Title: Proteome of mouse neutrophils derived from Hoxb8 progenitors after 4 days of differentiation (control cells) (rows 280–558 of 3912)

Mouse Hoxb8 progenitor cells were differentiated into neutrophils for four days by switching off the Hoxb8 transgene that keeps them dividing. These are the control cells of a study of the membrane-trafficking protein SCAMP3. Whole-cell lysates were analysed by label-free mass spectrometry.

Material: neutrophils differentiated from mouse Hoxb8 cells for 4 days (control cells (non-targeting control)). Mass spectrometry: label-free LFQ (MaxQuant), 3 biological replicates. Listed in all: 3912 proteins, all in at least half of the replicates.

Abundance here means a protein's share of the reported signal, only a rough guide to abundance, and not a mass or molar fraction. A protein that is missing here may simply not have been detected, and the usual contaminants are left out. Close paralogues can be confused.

Idh2 (Isocitrate dehydrogenase [NADP], mitochondrial): 0.048%; Lmnb1 (Lamin-B1): 0.048%; Rpsa (Small ribosomal subunit protein uS2): 0.048%; Mif (Macrophage migration inhibitory factor): 0.047%; Il36g (Interleukin-36 gamma): 0.047%; Gda (Guanine deaminase): 0.047%; Nme2 (Nucleoside diphosphate kinase B): 0.047%; Slc25a3 (Solute carrier family 25 member 3): 0.047%; Eef1d (Elongation factor 1-delta): 0.047%; Rpl15 (Large ribosomal subunit protein eL15): 0.047%; Eef1b (Elongation factor 1-beta): 0.047%; Phb1 (Prohibitin 1): 0.047%; Alyref (THO complex subunit 4): 0.047%; Hexb (Beta-hexosaminidase subunit beta): 0.047%; Kpnb1 (Importin subunit beta-1): 0.046%; Rplp0 (Large ribosomal subunit protein uL10): 0.046%; Atp5if1 (ATPase inhibitor, mitochondrial): 0.046%; Cpne3 (Copine-3): 0.046%.
Lgals1 (Galectin-1): 0.046%; Rab5c (Ras-related protein Rab-5C): 0.046%; Ptgr1 (Prostaglandin reductase 1): 0.046%; Hk3 (Hexokinase-3): 0.046%; Anp32e (Acidic leucine-rich nuclear phosphoprotein 32 family member E): 0.046%; Iqgap2 (Ras GTPase-activating-like protein IQGAP2): 0.045%; Dad1 (Dolichyl-diphosphooligosaccharide--protein glycosyltransferase subunit DAD1): 0.045%; Retnlg (Resistin-like gamma): 0.045%; Hspa9 (Stress-70 protein, mitochondrial): 0.045%; Hnrnpl (Heterogeneous nuclear ribonucleoprotein L): 0.045%; Gyg1 (Glycogenin-1): 0.045%; Ranbp1 (Ran-specific GTPase-activating protein): 0.044%; Rpl14 (Large ribosomal subunit protein eL14): 0.044%; Dbnl (Drebrin-like protein): 0.044%; Sumo2 (Small ubiquitin-related modifier 2): 0.044%; Sfpq (Splicing factor, proline- and glutamine-rich): 0.044%; Twf2 (Twinfilin-2): 0.044%; Srsf2 (Serine/arginine-rich splicing factor 2): 0.044%.
Rpl18 (Large ribosomal subunit protein eL18): 0.044%; Rab27a (Ras-related protein Rab-27A): 0.044%; Rpl6 (Large ribosomal subunit protein eL6): 0.044%; Man2b1 (Lysosomal alpha-mannosidase): 0.044%; Rpl31 (Large ribosomal subunit protein eL31): 0.044%; Tspo (Translocator protein): 0.043%; Rpl19 (Large ribosomal subunit protein eL19): 0.043%; Mdh1 (Malate dehydrogenase, cytoplasmic): 0.043%; Cox4i1 (Cytochrome c oxidase subunit 4 isoform 1, mitochondrial): 0.043%; Szt2 (KICSTOR complex protein SZT2): 0.043%, detected in 2 of 3; Psma7 (Proteasome subunit alpha type-7): 0.043%; Ifitm2 (Interferon-induced transmembrane protein 2): 0.043%; Ptgs1 (Prostaglandin G/H synthase 1): 0.043%; Phb2 (Prohibitin-2): 0.042%; Sri (Sorcin): 0.042%; Tardbp (TAR DNA-binding protein 43): 0.042%; Tpm3-rs7 (Tropomyosin 3, related sequence 7): 0.042%; Lrrc59 (Leucine-rich repeat-containing protein 59): 0.042%.
Dpysl2 (Dihydropyrimidinase-related protein 2): 0.041%; Rps16 (Small ribosomal subunit protein uS9): 0.041%; Tpd52 (Tumor protein D52): 0.041%; Ahcy (Adenosylhomocysteinase): 0.041%; Tmed10 (Transmembrane emp24 domain-containing protein 10): 0.041%; Cct3 (T-complex protein 1 subunit gamma): 0.041%; Rpl3 (Large ribosomal subunit protein uL3): 0.041%; Rps28 (Small ribosomal subunit protein eS28): 0.041%; Prep (Prolyl endopeptidase): 0.041%; Ddx5 (Probable ATP-dependent RNA helicase DDX5): 0.041%; Vamp8 (Vesicle-associated membrane protein 8): 0.041%; Pycard (Apoptosis-associated speck-like protein containing a CARD): 0.041%; Cox6c (Cytochrome c oxidase subunit 6C): 0.04%; Rps3 (Small ribosomal subunit protein uS3): 0.04%; Hnrnpc (Heterogeneous nuclear ribonucleoproteins C1/C2): 0.04%; Ssr1 (Translocon-associated protein subunit alpha): 0.04%; Rps3a (Small ribosomal subunit protein eS1): 0.04%; Cstb (Cystatin-B): 0.039%.
Pnkp (Bifunctional polynucleotide phosphatase/kinase): 0.039%; Uba1 (Ubiquitin-like modifier-activating enzyme 1): 0.039%; Surf4 (Surfeit locus protein 4): 0.039%; Creg1 (Protein CREG1): 0.039%; Tpt1 (Translationally-controlled tumor protein): 0.039%; Rpl22 (Large ribosomal subunit protein eL22): 0.039%; Lyn (Tyrosine-protein kinase Lyn): 0.038%; Rbbp7 (Histone-binding protein RBBP7): 0.038%; Rps9 (Small ribosomal subunit protein uS4): 0.038%; Ssr4 (Translocon-associated protein subunit delta): 0.038%; Arap1 (Arf-GAP with Rho-GAP domain, ANK repeat and PH domain-containing protein 1): 0.038%; Niban1 (Protein Niban 1): 0.038%; Tmpo (Lamina-associated polypeptide 2, isoforms alpha/zeta): 0.037%; Ddx3x/D1Pas1 (ATP-dependent RNA helicase DDX3X): 0.037%; Rpl9 (Large ribosomal subunit protein uL6): 0.037%; Rps2 (Small ribosomal subunit protein uS5): 0.037%; Gpd2 (Glycerol-3-phosphate dehydrogenase, mitochondrial): 0.037%; Ctsz (Cathepsin Z): 0.037%.
Psma4 (Proteasome subunit alpha type-4): 0.037%; Commd2 (COMM domain-containing protein 2): 0.037%; Rpl23a (Large ribosomal subunit protein uL23): 0.037%; Rbm3 (RNA-binding protein 3): 0.037%; Hsd17b11 (Estradiol 17-beta-dehydrogenase 11): 0.037%; Hck (Tyrosine-protein kinase HCK): 0.036%; Rps20 (Small ribosomal subunit protein uS10): 0.036%; Vdac3 (Non-selective voltage-gated ion channel VDAC3): 0.036%; Cd47 (Leukocyte surface antigen CD47): 0.036%; Rps18 (Small ribosomal subunit protein uS13): 0.036%; Cct5 (T-complex protein 1 subunit epsilon): 0.036%; Rpl7a (Large ribosomal subunit protein eL8): 0.036%; Rpl10/Rpl10l (Large ribosomal subunit protein uL16): 0.036%; Myh14 (Myosin-14): 0.036%; Rps6ka1 (Ribosomal protein S6 kinase alpha-1): 0.036%; Psma5 (Proteasome subunit alpha type-5): 0.036%; Mgam (Sucrase-isomaltase, intestinal): 0.036%; Apbb1ip (Amyloid beta A4 precursor protein-binding family B member 1-interacting protein): 0.035%.
Itgb2l (Integrin beta-2-like protein): 0.035%; Rps19 (Small ribosomal subunit protein eS19): 0.035%; Rps6 (Small ribosomal subunit protein eS6): 0.035%; Uqcrc2 (Cytochrome b-c1 complex subunit 2, mitochondrial): 0.035%; Ppib (Peptidyl-prolyl cis-trans isomerase B): 0.035%; Psma6 (Proteasome subunit alpha type-6): 0.035%; Ncstn (Nicastrin): 0.035%; Prdx1 (Peroxiredoxin-1): 0.035%; Myo1f (Unconventional myosin-If): 0.035%; Stip1 (Stress-induced-phosphoprotein 1): 0.035%; Mtpn (Myotrophin): 0.035%; Rpl24 (Large ribosomal subunit protein eL24): 0.035%; Psap (Prosaposin): 0.035%; Myo1g (Unconventional myosin-Ig): 0.035%; Atp6v1e1 (V-type proton ATPase subunit E 1): 0.035%; Rab2a (Ras-related protein Rab-2A): 0.034%; Got2 (Aspartate aminotransferase, mitochondrial): 0.034%; Habp2 (Factor VII-activating protease): 0.034%.
Actn4 (Alpha-actinin-4): 0.034%; Atp5f1c (ATP synthase F(1) complex subunit gamma, mitochondrial): 0.034%; Eef1g (Elongation factor 1-gamma): 0.034%; Sptan1 (Spectrin alpha chain, non-erythrocytic 1): 0.034%; Aprt (Adenine phosphoribosyltransferase): 0.034%; Capza2 (F-actin-capping protein subunit alpha-2): 0.034%; Stom (Stomatin): 0.034%; Flii (Protein flightless-1 homolog): 0.034%; Rpl12 (Large ribosomal subunit protein uL11): 0.034%; Plin3 (Perilipin-3): 0.034%; Hcls1 (Hematopoietic lineage cell-specific protein): 0.034%; Atp5me (ATP synthase F(0) complex subunit e, mitochondrial): 0.034%; Srrm2 (Serine/arginine repetitive matrix protein 2): 0.034%; Syne1 (Nesprin-1): 0.033%; Fmnl1 (Formin-like protein 1): 0.033%; Uggt1 (UDP-glucose:glycoprotein glucosyltransferase 1): 0.033%; Acsl1 (Long-chain-fatty-acid--CoA ligase 1): 0.033%; Cct8 (T-complex protein 1 subunit theta): 0.033%.
Lasp1 (LIM and SH3 domain protein 1): 0.033%; Fkbp2 (Peptidyl-prolyl cis-trans isomerase FKBP2): 0.033%; Ccar1 (Cell division cycle and apoptosis regulator protein 1): 0.033%; Dars1 (Aspartate--tRNA ligase, cytoplasmic): 0.033%; Acadl (Long-chain specific acyl-CoA dehydrogenase, mitochondrial): 0.033%; Psmd2 (26S proteasome non-ATPase regulatory subunit 2): 0.033%; Ube2d3 (Ubiquitin-conjugating enzyme E2 D3): 0.033%; Rps14 (Small ribosomal subunit protein uS11): 0.032%; Cbx3 (Chromobox protein homolog 3): 0.032%; Taf15 (TAF15 RNA polymerase II, TATA box binding protein (TBP)-associated factor): 0.032%; Ifitm3 (Interferon-induced transmembrane protein 3): 0.032%; Uap1l1 (UDP-N-acetylhexosamine pyrophosphorylase-like protein 1): 0.032%; Ero1a (ERO1-like protein alpha): 0.032%; Rps4x (Small ribosomal subunit protein eS4): 0.032%; Pebp1 (Phosphatidylethanolamine-binding protein 1): 0.032%; Glud1 (Glutamate dehydrogenase 1, mitochondrial): 0.032%; Hprt1 (Hypoxanthine-guanine phosphoribosyltransferase): 0.032%; Rack1 (Small ribosomal subunit protein RACK1): 0.032%.
Clta (Clathrin light chain A): 0.032%; Capg (Macrophage-capping protein): 0.032%; Sub1 (Activated RNA polymerase II transcriptional coactivator p15): 0.032%; Etfa (Electron transfer flavoprotein subunit alpha, mitochondrial): 0.031%; Npc2 (NPC intracellular cholesterol transporter 2): 0.031%; Atp6v1b2 (V-type proton ATPase subunit B, brain isoform): 0.031%; Tnpo1 (Transportin-1): 0.031%; Ube2n (Ubiquitin-conjugating enzyme E2 N): 0.031%; Rpl21 (Large ribosomal subunit protein eL21): 0.031%; Lman2 (Vesicular integral-membrane protein VIP36): 0.031%; Ppp1ca (Serine/threonine-protein phosphatase PP1-alpha catalytic subunit): 0.031%; Pcbp2 (Poly(RC) binding protein 2): 0.031%; Hnrnph1 (Heterogeneous nuclear ribonucleoprotein H): 0.031%; Sirpa (Tyrosine-protein phosphatase non-receptor type substrate 1): 0.031%; Rpl23 (Large ribosomal subunit protein uL14): 0.031%; Ndufa4 (Cytochrome c oxidase subunit NDUFA4): 0.031%; Gusb (Beta-glucuronidase): 0.031%; Rpl17 (Large ribosomal subunit protein uL22): 0.031%.
Vps35 (Vacuolar protein sorting-associated protein 35): 0.03%; Hpcal1/Hpca (Hippocalcin-like protein 1): 0.03%; Rpl4 (Large ribosomal subunit protein uL4): 0.03%; Hint1 (Adenosine 5'-monophosphoramidase HINT1): 0.03%; Psma2 (Proteasome subunit alpha type-2): 0.03%; Tuba1c (Tubulin alpha-1C chain): 0.03%; Pak2 (Serine/threonine-protein kinase PAK 2): 0.03%; Adgrg3 (Adhesion G protein-coupled receptor G3): 0.03%; Smc2 (Structural maintenance of chromosomes protein 2): 0.03%; Nucb1 (Nucleobindin-1): 0.03%; Rpl35 (Large ribosomal subunit protein uL29): 0.029%; Esd (S-formylglutathione hydrolase): 0.029%; Prdx2 (Peroxiredoxin-2): 0.029%; Erp29 (Endoplasmic reticulum resident protein 29): 0.029%; Hyou1 (Hypoxia up-regulated protein 1): 0.029%; Parvg (Gamma-parvin): 0.029%; Srsf6 (Serine/arginine-rich splicing factor 6): 0.029%; Psmc6 (26S proteasome regulatory subunit 10B): 0.029%.
Stmn1 (Stathmin): 0.029%; Ganab (Neutral alpha-glucosidase AB): 0.029%; Rps15a (Small ribosomal subunit protein uS8): 0.029%; Efhd2 (EF-hand domain-containing protein D2): 0.028%; Cct4 (T-complex protein 1 subunit delta): 0.028%; Atox1 (Copper transport protein ATOX1): 0.028%; Hk2 (Hexokinase-2): 0.028%; Bst1 (ADP-ribosyl cyclase/cyclic ADP-ribose hydrolase 2): 0.028%; Ube2v1 (Ubiquitin-conjugating enzyme E2 variant 1): 0.028%; Ddx39b (Spliceosome RNA helicase Ddx39b): 0.028%; Rpl13 (Large ribosomal subunit protein eL13): 0.028%; Mcm2 (DNA replication licensing factor MCM2): 0.028%; Psme2 (Proteasome activator complex subunit 2): 0.028%; Cndp2 (Cytosolic non-specific dipeptidase): 0.028%; Sacs (Sacsin): 0.028%, detected in 2 of 3; Hnrnpa1 (Heterogeneous nuclear ribonucleoprotein A1): 0.028%; Plcg2 (1-phosphatidylinositol 4,5-bisphosphate phosphodiesterase gamma-2): 0.028%; Dlst (Dihydrolipoyllysine-residue succinyltransferase component of 2-oxoglutarate dehydrogenase complex, mitochondrial): 0.028%.
Ptpa (Serine/threonine-protein phosphatase 2A activator): 0.028%; Apmap (Adipocyte plasma membrane-associated protein): 0.028%; Vapa (Vesicle-associated membrane protein-associated protein A): 0.028%; Gng12 (Guanine nucleotide-binding protein G(I)/G(S)/G(O) subunit gamma-12): 0.027%; Srsf7 (Serine/arginine-rich splicing factor 7): 0.027%; Chmp4b (Charged multivesicular body protein 4b): 0.027%; Fam107b (Protein FAM107B): 0.027%; Esyt1 (Extended synaptotagmin-1): 0.027%; Rpl10a (Ribosomal protein): 0.027%; H2-D1/H2-L (H-2 class I histocompatibility antigen, D-B alpha chain): 0.027%; Rassf2 (Ras association domain-containing protein 2): 0.027%; Gpd1l (Glycerol-3-phosphate dehydrogenase 1-like protein): 0.027%; Uqcrc1 (Cytochrome b-c1 complex subunit 1, mitochondrial): 0.027%; Atp6v1g1 (V-type proton ATPase subunit G 1): 0.027%; Acly (ATP-citrate synthase): 0.027%; Ezr (Ezrin): 0.027%; Psme1 (Proteasome activator complex subunit 1): 0.027%; Rsu1 (Ras suppressor protein 1): 0.027%.
Grpel1 (GrpE protein homolog 1, mitochondrial): 0.026%; Ugp2 (UTP--glucose-1-phosphate uridylyltransferase): 0.026%; Vars1 (Valine--tRNA ligase): 0.026%; Anxa7 (Annexin A7): 0.026%; Usp5 (Ubiquitin carboxyl-terminal hydrolase 5): 0.026%; Atp5pf (ATP synthase peripheral stalk subunit F6, mitochondrial): 0.026%; Ptma (Prothymosin alpha): 0.026%; Nono (Non-POU domain-containing octamer-binding protein): 0.026%; Mapk1 (Mitogen-activated protein kinase 1): 0.026%; Ppp2cb (Serine/threonine-protein phosphatase 2A catalytic subunit beta isoform): 0.026%; Dld (Dihydrolipoyl dehydrogenase, mitochondrial): 0.026%; Itm2b (Integral membrane protein 2B): 0.026%; Tecr (Very-long-chain enoyl-CoA reductase): 0.026%; Snap23 (Synaptosomal-associated protein 23): 0.026%; Pxn (Paxillin): 0.026%; Pcyt1a (Choline-phosphate cytidylyltransferase A): 0.026%; Ehd1 (EH domain-containing protein 1): 0.026%; Hdgf (Hepatoma-derived growth factor): 0.026%.
Zmpste24 (CAAX prenyl protease 1 homolog): 0.026%; Trim28 (Transcription intermediary factor 1-beta): 0.025%; Gys1 (Glycogen [starch] synthase, muscle): 0.025%; Glod4 (Glyoxalase domain-containing protein 4): 0.025%; Rpe (Ribulose-phosphate 3-epimerase): 0.025%; Gsdmd (Gasdermin-D): 0.025%; Cox7a2 (Cytochrome c oxidase subunit 7A2, mitochondrial): 0.025%; Eif6 (Eukaryotic translation initiation factor 6): 0.025%; Srsf3 (Serine/arginine-rich splicing factor 3): 0.025%; U2af2 (Splicing factor U2AF 65 kDa subunit): 0.025%; Xpo1 (Exportin-1): 0.025%; Uqcr10 (Cytochrome b-c1 complex subunit 9): 0.025%; Sec61b (Protein transport protein Sec61 subunit beta): 0.025%; Mlec (Malectin): 0.025%; Mcemp1 (Mast cell-expressed membrane protein 1): 0.024%; Pdcd6ip (Programmed cell death 6-interacting protein): 0.024%; Irf2bp2 (Interferon regulatory factor 2-binding protein 2): 0.024%; Arhgap1 (Rho GTPase-activating protein 1): 0.024%.
Mapk14 (Mitogen-activated protein kinase 14): 0.024%; Numa1 (Nuclear mitotic apparatus protein 1): 0.024%; Erh (Enhancer of rudimentary homolog): 0.024%; Dlat (Dihydrolipoyllysine-residue acetyltransferase component of pyruvate dehydrogenase complex, mitochondrial): 0.024%; Stk4 (Serine/threonine-protein kinase 4): 0.024%; Hsd17b10 (3-hydroxyacyl-CoA dehydrogenase type-2): 0.024%; Mapre1 (Microtubule-associated protein RP/EB family member 1): 0.024%; Tpd52l2 (Tumor protein D54): 0.024%; Bak1 (Bcl-2 homologous antagonist/killer): 0.024%.